# Mouse liver metabolites after four weeks of low-dose (1%) carbon tetrachloride versus olive oil

Carbon tetrachloride (CCl4) is bioactivated in the liver by cytochrome P450 2E1 to a radical that damages hepatocyte membranes, and repeated exposure models chronic liver injury and fibrosis. Mice received 1% CCl4 in olive oil (10 mL/kg) intraperitoneally three times a week for four weeks, and controls received olive oil alone. Livers were collected 24 hours after the last injection and analysed by targeted positive-mode LC-MS/MS.

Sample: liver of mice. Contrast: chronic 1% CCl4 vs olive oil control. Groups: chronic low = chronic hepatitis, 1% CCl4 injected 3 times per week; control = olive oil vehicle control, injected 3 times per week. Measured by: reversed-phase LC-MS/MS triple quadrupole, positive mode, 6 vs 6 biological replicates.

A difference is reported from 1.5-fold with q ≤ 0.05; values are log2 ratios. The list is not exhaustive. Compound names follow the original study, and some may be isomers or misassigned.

Of 86 compounds compared, 9 were higher and 10 lower in “chronic low” than in “control”.

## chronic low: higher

| name | log2 ratio |
| --- | --- |
| Cytidine | +1.8 |
| Aminoadipic acid | +1.4 |
| Indole-3-acetic acid | +1.3 |
| Cytosine | +1.2 |
| Histamine | +1.1 |
| Glutamic acid | +0.9 |
| N-Acetylmethionine | +0.9 |
| GABA | +0.8 |
| Betaine | +0.8 |

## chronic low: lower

| metabolite | log2 ratio |
| --- | --- |
| Taurine | -1.7 |
| Taurolithocholic acid | -1.7 |
| Taurohyodeoxycholic acid | -1.7 |
| Thiamine | -1.2 |
| 5-Methylcytidine | -1.1 |
| S-Adenosylhomocysteine | -1.1 |
| Uracil | -0.7 |
| Choline | -0.7 |
| Phosphoenolpyruvic acid | -0.6 |
| IMP | -0.6 |

Taurine falls together with the taurine-conjugated bile acids taurolithocholic and taurohyodeoxycholic acid, each about 3.3-fold. Cytidine and cytosine rise, and S-adenosylhomocysteine drops about 2-fold.